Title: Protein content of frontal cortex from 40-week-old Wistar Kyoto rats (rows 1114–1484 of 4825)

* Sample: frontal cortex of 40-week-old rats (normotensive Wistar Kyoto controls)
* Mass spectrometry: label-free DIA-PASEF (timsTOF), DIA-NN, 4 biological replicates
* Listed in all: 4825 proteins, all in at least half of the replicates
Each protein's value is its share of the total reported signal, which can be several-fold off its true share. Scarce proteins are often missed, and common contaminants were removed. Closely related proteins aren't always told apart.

Hnrnpa1 (Heterogeneous nuclear ribonucleoprotein A1): 0.018%; Rpl7 (Large ribosomal subunit protein uL30): 0.018%; Homer1 (Homer protein homolog 1): 0.018%; Hadhb (Trifunctional enzyme subunit beta, mitochondrial): 0.018%; Pgrmc1 (Membrane-associated progesterone receptor component 1): 0.018%; Snx12 (Isoform of A0A096MKE2, Uncharacterized protein): 0.018%; Blmh (Bleomycin hydrolase): 0.018%; Rab1A (Ras-related protein Rab-1A): 0.018%; Calb1 (Calbindin): 0.018%; Adprs (ADP-ribosylserine hydrolase): 0.018%; Rpl8 (Large ribosomal subunit protein uL2): 0.018%; Srgap2 (SLIT-ROBO Rho GTPase-activating protein 2): 0.018%; Mesd (LRP chaperone MESD): 0.018%; Acot9 (Acyl-CoA thioesterase 9): 0.018%; Abracl (Isoform of D3ZSL2, Costars family protein ABRACL): 0.018%; Atp5if1 (ATPase inhibitor, mitochondrial): 0.018%.
Acadvl (Very long-chain specific acyl-CoA dehydrogenase, mitochondrial): 0.017%; Kif2a (Kinesin-like protein KIF2A): 0.017%; Hyou1 (Hypoxia up-regulated protein 1): 0.017%; Uba6 (E1 ubiquitin-activating enzyme): 0.017%; Sub1 (Activated RNA polymerase II transcriptional coactivator p15): 0.017%; Capza1 (F-actin-capping protein subunit alpha-1): 0.017%; Erp29 (Endoplasmic reticulum resident protein 29): 0.017%; Rps17 (Small ribosomal subunit protein eS17): 0.017%; Myef2 (Myelin expression factor 2): 0.017%; Adam11 (ADAM metallopeptidase domain 11): 0.017%; Oga (Protein O-GlcNAcase): 0.017%; Htra2 (HtrA serine peptidase 2): 0.017%; Vps13a (Isoform of A0A8I6A4A2, Vacuolar protein sorting 13 homolog A): 0.017%; Dars1 (Aspartate--tRNA ligase, cytoplasmic): 0.017%; Akap12 (A-kinase anchor protein 12): 0.017%; Pck2 (phosphoenolpyruvate carboxykinase (GTP)): 0.017%.
Fhl1 (Four and a half LIM domains protein 1): 0.017%; Lmna (Prelamin-A/C): 0.017%; Cul3 (Cullin-3): 0.017%; Atp5mpl (ATP synthase subunit ATP5MPL, mitochondrial): 0.017%; Adsl (Adenylosuccinate lyase): 0.017%; Ppp1r21 (Isoform of F1LYZ8, Protein phosphatase 1 regulatory subunit 21): 0.017%; Ddx5 (Probable ATP-dependent RNA helicase DDX5): 0.017%; Chid1 (Chitinase domain-containing protein 1): 0.017%; Gucy1b1 (Guanylate cyclase soluble subunit beta-1): 0.017%; Nedd4 (E3 ubiquitin-protein ligase NEDD4): 0.017%; Numbl (Numb-like protein): 0.017%; Ppp1ca (Serine/threonine-protein phosphatase PP1-alpha catalytic subunit): 0.017%; Mydgf (Isoform of A0A8I5ZTQ0, Myeloid-derived growth factor): 0.017%; Birc6 (Baculoviral IAP repeat-containing 6): 0.017%; Abhd16a (Phosphatidylserine lipase ABHD16A): 0.017%; Pgm3 (Isoform of B2RYN0, Phosphoacetylglucosamine mutase): 0.017%.
Khsrp (Far upstream element-binding protein 2): 0.017%; Pals2 (Isoform of B5DFE0, Membrane palmitoylated protein 6): 0.017%; Hdhd2 (Haloacid dehalogenase-like hydrolase domain-containing protein 2): 0.017%; Pdk1 ([Pyruvate dehydrogenase (acetyl-transferring)] kinase isozyme 1, mitochondrial): 0.017%; Fdx2 (Ferredoxin 2): 0.017%; Epb41l2 (Erythrocyte membrane protein band 4.1-like 2): 0.017%; Pdcd6ip (Programmed cell death 6-interacting protein): 0.017%; Cyb5r3 (NADH-cytochrome b5 reductase 3): 0.017%; Tor1aip1 (Torsin-1A-interacting protein 1): 0.017%; Actr10 (Isoform of A0A8I6GBD2, Actin related protein 10): 0.017%; P56571 (ES1 protein homolog, mitochondrial): 0.017%; Iars1 (Isoform of F1LS86, isoleucine--tRNA ligase): 0.017%; Srgap3 (Isoform of F1M5M9, SLIT-ROBO Rho GTPase activating protein 3): 0.017%; Lta4h (Leukotriene A-4 hydrolase): 0.017%; Pspc1 (Paraspeckle component 1): 0.017%; Pycr3 (Isoform of Q5PQJ6, Eukaryotic translation elongation factor 1 delta): 0.017%.
Ppp2r5e (Serine/threonine-protein phosphatase 2A 56 kDa regulatory subunit): 0.017%; Tln1 (Isoform of G3V852, Talin 1): 0.017%; Cds2 (Phosphatidate cytidylyltransferase 2): 0.017%; Rps8 (Small ribosomal subunit protein eS8): 0.017%; Arhgef7 (Rho guanine nucleotide exchange factor 7): 0.017%; Rogdi (Protein rogdi homolog): 0.017%; Rpl15 (Large ribosomal subunit protein eL15): 0.017%; Rpl10 (Large ribosomal subunit protein uL16): 0.017%; Ppme1 (Protein phosphatase methylesterase 1): 0.017%; Ndufa13-ps1 (NADH dehydrogenase [ubiquinone] 1 alpha subcomplex subunit 13): 0.017%; Psph (Phosphoserine phosphatase): 0.017%; Rab33b (RAB33B, member RAS oncogene family): 0.017%; Asap1 (Arf-GAP with SH3 domain, ANK repeat and PH domain-containing protein 1): 0.017%; Rps4x (Small ribosomal subunit protein eS4): 0.017%; Gad1 (Glutamate decarboxylase 1): 0.017%; Endod1 (Endonuclease domain containing 1): 0.017%.
Psip1 (PC4 and SFRS1-interacting protein): 0.017%; Akr7a2 (Aflatoxin B1 aldehyde reductase member 2): 0.017%; Gabbr2 (Gamma-aminobutyric acid type B receptor subunit 2): 0.017%; Fubp1 (Far upstream element-binding protein 1): 0.017%; Ddx39b (Spliceosome RNA helicase Ddx39b): 0.017%; Slc25a46 (Mitochondrial outer membrane protein SLC25A46): 0.017%; Ndufb6 (Isoform of D3ZZ21, NADH dehydrogenase [ubiquinone] 1 beta subcomplex subunit 6): 0.017%; Dbn1 (Drebrin): 0.017%; Gpx4 (Phospholipid hydroperoxide glutathione peroxidase): 0.017%; Cmbl (Carboxymethylenebutenolidase homolog): 0.016%; Ndufs4 (NADH dehydrogenase [ubiquinone] iron-sulfur protein 4, mitochondrial): 0.016%; Nrdc (Nardilysin): 0.016%; Cpne9 (Copine-9): 0.016%; Csnk2a2 (Casein kinase 2 alpha 2): 0.016%; Armt1 (Damage-control phosphatase ARMT1): 0.016%; Ap1g1 (AP-1 complex subunit gamma): 0.016%.
Copz1 (Coatomer subunit zeta): 0.016%; Hibadh (3-hydroxyisobutyrate dehydrogenase, mitochondrial): 0.016%; Wbp2 (WW domain-binding protein 2): 0.016%; Dgkh (Diacylglycerol kinase): 0.016%; Rpl4 (Large ribosomal subunit protein uL4): 0.016%; Cstb (Cystatin-B): 0.016%; Hnrnpl (Heterogeneous nuclear ribonucleoprotein L): 0.016%; Me1 (NADP-dependent malic enzyme): 0.016%; Ndufa8 (NADH dehydrogenase [ubiquinone] 1 alpha subcomplex subunit 8): 0.016%; Nt5c3b (7-methylguanosine phosphate-specific 5'-nucleotidase): 0.016%; Snx30 (Sorting nexin family member 30): 0.016%; Ppm1e (Protein phosphatase 1E): 0.016%; Cetn2 (Centrin 2): 0.016%; Nefl (Neurofilament light polypeptide): 0.016%; Cd81 (CD81 antigen): 0.016%; Ndufs6l1 (NADH dehydrogenase (ubiquinone) Fe-S protein 6): 0.016%.
Rnh1 (Ribonuclease inhibitor): 0.016%; Alyref (Aly/REF export factor): 0.016%; Nme1 (Nucleoside diphosphate kinase A): 0.016%; Gldc (Glycine cleavage system P protein): 0.016%; Cul2 (Isoform of A0A8I6G8I6, Cullin 2): 0.016%; Aspa (Aspartoacylase): 0.016%; Reep6 (Receptor expression-enhancing protein 6): 0.016%; Agfg1 (Arf-GAP domain and FG repeat-containing protein 1): 0.016%; Tpd52 (Tumor protein D52): 0.016%; Diras2 (DIRAS family GTPase 2): 0.016%; Magi2 (Membrane-associated guanylate kinase, WW and PDZ domain-containing protein 2): 0.016%; Ttll12 (Tubulin tyrosine ligase like 12): 0.016%; Rpl9 (Large ribosomal subunit protein uL6): 0.016%; Prkaca (cAMP-dependent protein kinase catalytic subunit alpha): 0.016%; Atp5f1d (ATP synthase F(1) complex subunit delta, mitochondrial): 0.016%; Ergic1 (Isoform of F1LU48, Endoplasmic reticulum-Golgi intermediate compartment protein): 0.016%.
Tmpo (Lamina-associated polypeptide 2, isoform beta): 0.016%; Dmtn (Dematin actin binding protein): 0.016%; Lrrc57 (Leucine-rich repeat-containing protein 57): 0.016%; Mat2a (S-adenosylmethionine synthase isoform type-2): 0.016%; Rpl6 (Large ribosomal subunit protein eL6): 0.016%; Mapk10 (Mitogen-activated protein kinase 10): 0.016%; Rab21 (Ras-related protein Rab-21): 0.016%; Mlf2 (Myeloid leukemia factor 2): 0.016%; Cd34 (CD34 molecule): 0.016%; Naxe (NAD(P)H-hydrate epimerase): 0.016%; Aldh18a1 (Delta-1-pyrroline-5-carboxylate synthase): 0.016%; Tln2 (Isoform of A0A8I5Y6H9, Talin 2): 0.016%; Stat1 (Isoform of F1M9D6, Signal transducer and activator of transcription 1): 0.016%; Sbf1 (Isoform of M0RAP5, SET binding factor 1): 0.016%; Etfdh (Electron transfer flavoprotein-ubiquinone oxidoreductase, mitochondrial): 0.016%; Commd2 (COMM domain containing 2): 0.016%.
Pmpca (Mitochondrial-processing peptidase subunit alpha): 0.016%; Pip5k1c (Phosphatidylinositol 4-phosphate 5-kinase type-1 gamma): 0.016%; Vcpip1 (Deubiquitinating protein VCPIP1): 0.016%; Btbd17 (BTB domain containing 17): 0.016%; Rps7 (Small ribosomal subunit protein eS7): 0.016%; Camk4 (Calcium/calmodulin-dependent protein kinase type IV): 0.016%; Eif1ax (Eukaryotic translation initiation factor 4C): 0.016%; Hepacam (Hepatic and glial cell adhesion molecule): 0.015%; Rbbp7 (Histone-binding protein RBBP7): 0.015%; Phf5a (PHD finger-like domain-containing protein 5A): 0.015%; Ryr2 (Ryanodine receptor 2): 0.015%; Capns1 (Calpain small subunit 1): 0.015%; Pdk2 ([Pyruvate dehydrogenase (acetyl-transferring)] kinase isozyme 2, mitochondrial): 0.015%; Pcbp1 (Poly(rC) binding protein 1): 0.015%; Ptk2b (Protein-tyrosine kinase 2-beta): 0.015%; Cat (Catalase): 0.015%.
Arpc4 (Actin-related protein 2/3 complex subunit 4): 0.015%; Lingo1 (Isoform of G3V881, Leucine rich repeat and Ig domain containing 1): 0.015%; Dnaja2 (DnaJ homolog subfamily A member 2): 0.015%; Ptges2 (Prostaglandin E synthase 2): 0.015%; Mthfd1 (C-1-tetrahydrofolate synthase, cytoplasmic): 0.015%; Mmut (Isoform of D3ZKG1, Methylmalonyl-CoA mutase, mitochondrial): 0.015%; Gabarapl1 (Gamma-aminobutyric acid receptor-associated protein-like 1): 0.015%; Otud7b (ubiquitinyl hydrolase 1): 0.015%; Srsf2 (Serine/arginine-rich splicing factor 2): 0.015%; Mri1 (Methylthioribose-1-phosphate isomerase): 0.015%; Rbbp9 (Serine hydrolase RBBP9): 0.015%; Rnf214 (Isoform of A0A8I6AH44, Ring finger protein 214): 0.015%; Atcay (Caytaxin): 0.015%; Nup85 (Nuclear pore complex protein Nup85): 0.015%; Gpt (Alanine aminotransferase 1): 0.015%; Itsn1 (Intersectin-1): 0.015%.
Exoc1 (Exocyst complex component 1): 0.015%; LOC687679 (Small nuclear ribonucleoprotein G): 0.015%; Pld3 (5'-3' exonuclease PLD3): 0.015%; Baiap2 (BAR/IMD domain-containing adapter protein 2): 0.015%; Gstz1 (Maleylacetoacetate isomerase): 0.015%; Ndrg1 (Protein NDRG1): 0.015%; Dbt (Isoform of B2GV15, Dihydrolipoamide acetyltransferase component of pyruvate dehydrogenase complex): 0.015%; Fhit (Bis(5'-adenosyl)-triphosphatase): 0.015%; Cpe (Carboxypeptidase E): 0.015%; Trim3 (Tripartite motif-containing protein 3): 0.015%; Msn (Moesin): 0.015%; Coro1c (Coronin): 0.015%; Nln (Neurolysin, mitochondrial): 0.015%; Shroom2 (Protein Shroom2): 0.015%; Carhsp1 (Calcium-regulated heat stable protein 1): 0.015%; Pitpnb (Phosphatidylinositol transfer protein beta isoform): 0.015%.
Pip4k2c (Phosphatidylinositol 5-phosphate 4-kinase type-2 gamma): 0.015%; Timm9 (Mitochondrial import inner membrane translocase subunit Tim9): 0.015%; Vps13c (Vacuolar protein sorting 13 homolog C): 0.015%; Ap1m1 (AP-1 complex subunit mu-1): 0.015%; Myl6 (Myosin light polypeptide 6): 0.015%; Adss (Adenylosuccinate synthetase isozyme 2): 0.015%; Tmem43 (Transmembrane protein 43): 0.015%; Psmd7 (Isoform of A0A8I5ZM79, Proteasome 26S subunit, non-ATPase 7): 0.015%; Atxn10 (Ataxin-10): 0.015%; Arhgap1 (Isoform of D4A6C5, Rho GTPase activating protein 1): 0.015%; Pfdn2 (Prefoldin subunit 2): 0.015%; Gcsh (Glycine cleavage system H protein, mitochondrial): 0.015%; Dgkb (Diacylglycerol kinase beta): 0.015%; Sco1 (Synthesis of cytochrome C oxidase 1): 0.015%; Reep5 (Receptor expression-enhancing protein 5): 0.015%; Acyp2 (Acylphosphatase-2): 0.015%.
Prrt3 (Proline-rich transmembrane protein 3): 0.015%; Vgf (Neurosecretory protein VGF): 0.015%; Ethe1 (ETHE1, persulfide dioxygenase): 0.015%; Enpp5 (Ectonucleotide pyrophosphatase/phosphodiesterase family member 5): 0.015%; Yars1 (Tyrosine--tRNA ligase, cytoplasmic): 0.015%; Skp1 (S-phase kinase-associated protein 1): 0.015%; Hdgf (Hepatoma-derived growth factor): 0.015%; Emb (Embigin): 0.015%; Myl12b (Myosin regulatory light chain 12B): 0.015%; Anp32b (Acidic leucine-rich nuclear phosphoprotein 32 family member B): 0.015%; Me2 (Isoform of D3ZJH9, Malic enzyme): 0.015%; Plxna1 (Plexin A1): 0.015%; Mtpn (Myotrophin): 0.015%; Rhot1 (Isoform of Q5M929, Ras homolog family member T1): 0.015%; Samm50 (Sorting and assembly machinery component 50 homolog): 0.015%; Rps25 (Small ribosomal subunit protein eS25): 0.015%.
Pdcd10 (Programmed cell death protein 10): 0.015%; Soga3 (SOGA family member 3): 0.015%; Ipo7 (Importin 7): 0.015%; Kctd12 (Potassium channel tetramerization domain containing 12): 0.015%; Stxbp6 (Isoform of A0A8I5ZLL4, Syntaxin binding protein 6): 0.015%; Picalm (Phosphatidylinositol-binding clathrin assembly protein): 0.015%; Mug1 (Murinoglobulin-1): 0.015%; Slc30a9 (Proton-coupled zinc antiporter SLC30A9, mitochondrial): 0.015%; Dync1i1 (Cytoplasmic dynein 1 intermediate chain 1): 0.015%; Uba2 (Isoform of A0A8I6A3Z5, SUMO-activating enzyme subunit 2): 0.015%; Rapgef2 (Rap guanine nucleotide exchange factor 2): 0.015%; Glg1 (Golgi apparatus protein 1): 0.014%; Tardbp (TAR DNA-binding protein 43): 0.014%; Akap5 (A-kinase anchor protein 5): 0.014%; Oplah (5-oxoprolinase): 0.014%; Pccb (Propionyl-CoA carboxylase beta chain, mitochondrial): 0.014%.
Strn (Striatin): 0.014%; Hars1 (Histidine--tRNA ligase, cytoplasmic): 0.014%; Hnrnpll (Heterogeneous nuclear ribonucleoprotein L-like): 0.014%; Ddx17 (Isoform of E9PT29, RNA helicase): 0.014%; Snx2 (Isoform of A0A8I6A678, Sorting nexin-2): 0.014%; Gosr2 (Golgi SNAP receptor complex member 2): 0.014%; Cops4 (COP9 signalosome complex subunit 4): 0.014%; Rps3 (Small ribosomal subunit protein uS3): 0.014%; Hadh (Hydroxyacyl-coenzyme A dehydrogenase, mitochondrial): 0.014%; Psmc3 (26S proteasome regulatory subunit 6A): 0.014%; Slc25a1 (Tricarboxylate transport protein, mitochondrial): 0.014%; Lgi1 (Leucine-rich glioma-inactivated protein 1): 0.014%; Hnrnpr (Heterogeneous nuclear ribonucleoprotein R): 0.014%; Oxr1 (Oxidation resistance protein 1): 0.014%; Cntnap1 (Contactin-associated protein 1): 0.014%; Vps33a (Vacuolar protein sorting-associated protein 33A): 0.014%.
Tprg1l (Tumor protein p63-regulated gene 1-like protein): 0.014%; Mx2/Mx3 (Interferon-induced GTP-binding protein Mx2): 0.014%; Vat1 (Synaptic vesicle membrane protein VAT-1 homolog): 0.014%; Rab11fip5 (Isoform of A0A0G2K4A0, RAB11 family interacting protein 5): 0.014%; Ddx1 (ATP-dependent RNA helicase DDX1): 0.014%; Kcnip4 (Kv channel-interacting protein 4): 0.014%; Fsd1 (Fibronectin type 3 and SPRY domain-containing protein): 0.014%; Etl4 (Enhancer trap locus 4): 0.014%; Acsf2 (Medium-chain acyl-CoA ligase ACSF2, mitochondrial): 0.014%; Vps33b (Vacuolar protein sorting-associated protein 33B): 0.014%; Mark1 (Serine/threonine-protein kinase MARK1): 0.014%; Pa2g4 (Proliferation-associated protein 2G4): 0.014%; Dpp7 (Dipeptidyl peptidase 2): 0.014%; Gabbr1 (Gamma-aminobutyric acid type B receptor subunit 1): 0.014%; Oscp1 (Protein OSCP1): 0.014%; Vps45 (Vacuolar protein sorting-associated protein 45): 0.014%.
Erp44 (Endoplasmic reticulum resident protein 44): 0.014%; Prxl2a (Peroxiredoxin-like 2A): 0.014%; Gripap1 (GRIP1-associated protein 1): 0.014%; Adgrl1 (Adhesion G protein-coupled receptor L1): 0.014%; Gna13 (Guanine nucleotide-binding protein subunit alpha-13): 0.014%; Dnm2 (Dynamin-2): 0.014%; Spock2 (Isoform of A0A0G2K946, SPARC/osteonectin, cwcv and kazal like domains proteoglycan 2): 0.014%; Crkl (Crk-like protein): 0.014%; Pcdh1 (Protocadherin 1): 0.014%; Scn2b (Sodium channel regulatory subunit beta-2): 0.014%; Myo1d (Unconventional myosin-Id): 0.014%; H2ac18 (Histone H2A type 2-A): 0.014%; Ppp2r5d (Serine/threonine-protein phosphatase 2A 56 kDa regulatory subunit): 0.014%; Rras2 (Isoform of Q5BJU0, RAS related 2): 0.014%; Syt7 (Synaptotagmin-7): 0.014%; Ppp2r5b (Serine/threonine-protein phosphatase 2A 56 kDa regulatory subunit beta isoform): 0.014%.
Gprc5b (Isoform of D4A3F5, G protein-coupled receptor, class C, group 5, member B): 0.014%; Plec (Plectin): 0.014%; Cacna2d1 (Voltage-dependent calcium channel subunit alpha-2/delta-1): 0.014%; Rab4b (Ras-related protein Rab-4B): 0.014%; Pgls (6-phosphogluconolactonase): 0.014%; Pdpk1 (3-phosphoinositide-dependent protein kinase 1): 0.014%; Rps29 (Small ribosomal subunit protein uS14): 0.014%; Rab12 (Ras-related protein Rab-12): 0.014%; Gng3 (Guanine nucleotide-binding protein subunit gamma): 0.014%; Exoc5 (Exocyst complex component 5): 0.014%; Git1 (ARF GTPase-activating protein GIT1): 0.014%; Ctsa (Carboxypeptidase): 0.014%; Mtdh (Protein LYRIC): 0.014%; Txnrd2 (Thioredoxin reductase 2, mitochondrial): 0.014%; Nckipsd (NCK interacting protein with SH3 domain): 0.014%; Pdlim5 (PDZ and LIM domain protein 5): 0.014%.
Cse1l (Exportin-2): 0.014%; Hmgcs1 (Hydroxymethylglutaryl-CoA synthase, cytoplasmic): 0.013%; Ubqln2 (Ubiquilin 2): 0.013%; Prmt5 (Protein arginine N-methyltransferase 5): 0.013%; Fhl2 (Four and a half LIM domains protein 2): 0.013%; Camk1d (Calcium/calmodulin-dependent protein kinase ID): 0.013%; Adprh (ADP-ribosylhydrolase ARH1): 0.013%; Cpne6 (Copine 6): 0.013%; Fah (Fumarylacetoacetase): 0.013%; Itgb8 (Integrin beta): 0.013%; Pacsin2 (Protein kinase C and casein kinase substrate in neurons 2 protein): 0.013%; Nebl (Isoform of D4A164, Lasp-2): 0.013%; Ssbp1 (Single-stranded DNA-binding protein, mitochondrial): 0.013%; Mtmr1 (Isoform of A0A8I5Y1D5, Phosphatidylinositol-3,5-bisphosphate 3-phosphatase): 0.013%; Gstt2 (Glutathione S-transferase theta-2): 0.013%; Psd3 (Pleckstrin and Sec7 domain containing 3): 0.013%.
Acaa2 (3-ketoacyl-CoA thiolase, mitochondrial): 0.013%; Maoa (Amine oxidase [flavin-containing] A): 0.013%; Ndufs7 (Isoform of F7ELE5, NADH dehydrogenase [ubiquinone] iron-sulfur protein 7, mitochondrial): 0.013%; Exoc4 (Exocyst complex component 4): 0.013%; Mtfp1 (Mitochondrial fission process protein 1): 0.013%; Srr (Serine racemase): 0.013%; Lsm4 (Isoform of D4A2C6, U6 snRNA-associated Sm-like protein LSm4): 0.013%; Hnrnpdl (Heterogeneous nuclear ribonucleoprotein D-like): 0.013%; Pip4k2b (Phosphatidylinositol 5-phosphate 4-kinase type-2 beta): 0.013%; Gsta6 (Glutathione S-transferase A6): 0.013%; Huwe1 (E3 ubiquitin-protein ligase HUWE1): 0.013%; Glrx (Glutaredoxin-1): 0.013%; Tomm34 (Mitochondrial import receptor subunit TOM34): 0.013%; Psmd14 (Isoform of Q4V8E2, Proteasome 26S subunit, non-ATPase 14): 0.013%; Sdhc (Isoform of Q641Z9, Succinate dehydrogenase cytochrome b560 subunit, mitochondrial): 0.013%; Hspa1l (Heat shock 70 kDa protein 1-like): 0.013%.
Fbxo2 (Isoform of A0A8I6A9Y7, F-box protein 2): 0.013%; Habp4 (Intracellular hyaluronan-binding protein 4): 0.013%; Irgq (Immunity-related GTPase Q): 0.013%; Sez6l2 (Isoform of A0A8I5ZQG6, Seizure related 6 homolog like 2): 0.013%; Cracr2a (Calcium release activated channel regulator 2A): 0.013%; Ubr4 (E3 ubiquitin-protein ligase UBR4): 0.013%; Rpl31 (Large ribosomal subunit protein eL31): 0.013%; B2m (Beta-2-microglobulin): 0.013%; Trappc1 (Trafficking protein particle complex subunit 1): 0.013%; Nipsnap3a (Isoform of A0A8I6A0B7, Nipsnap homolog 3B): 0.013%; Gria2 (Glutamate receptor 2): 0.013%; Crtac1 (Isoform of F1LQP7, Cartilage acidic protein 1): 0.013%; Ppp1r14a (Protein phosphatase 1 regulatory subunit 14A): 0.013%; Cope (Isoform of A0A8I6A9R8, Coatomer subunit epsilon): 0.013%; Itgb1 (Integrin beta-1): 0.013%; Opalin (Opalin): 0.013%.
Taok1 (Serine/threonine-protein kinase TAO1): 0.013%; Pabpc4 (Polyadenylate-binding protein): 0.013%; Nqo1 (NAD(P)H dehydrogenase [quinone] 1): 0.013%; Slc8a1 (Sodium/calcium exchanger 1): 0.013%; Dazap1 (Isoform of P60825, DAZ associated protein 1): 0.013%; Dcps (m7GpppX diphosphatase): 0.013%; Khdrbs1 (KH domain-containing, RNA-binding, signal transduction-associated protein 1): 0.013%; Afg3l2 (Isoform of F1LN92, AFG3 like matrix AAA peptidase subunit 2): 0.013%; Ggact (Gamma-glutamylaminecyclotransferase): 0.013%; Dusp15 (Dual specificity protein phosphatase 15): 0.013%; Mpp3 (MAGUK p55 subfamily member 3): 0.013%; Glrx3 (Glutaredoxin-3): 0.013%; Lman1 (Protein ERGIC-53): 0.013%; Pdp1 ([Pyruvate dehydrogenase [acetyl-transferring]]-phosphatase 1, mitochondrial): 0.013%; Rpl35 (Large ribosomal subunit protein uL29): 0.013%; Wasf3 (Wiskott-Aldrich syndrome protein family member): 0.013%.
Fibp (Isoform of A0A8J8Y8E0, FGF1 intracellular binding protein): 0.013%; Ckap5 (Cytoskeleton associated protein 5): 0.013%; Arhgap32 (Isoform of F1MAK3, Rho GTPase activating protein 32): 0.013%.